PS 44:1

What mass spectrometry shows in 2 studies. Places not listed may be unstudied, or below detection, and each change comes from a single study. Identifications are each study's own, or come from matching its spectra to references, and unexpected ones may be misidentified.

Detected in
* epididymal adipose tissue (Mus musculus) — 1 study
* cerebral cortex (Mus musculus) — 1 study
* liver (Mus musculus) — 1 study
* skeletal muscle (Mus musculus) — 1 study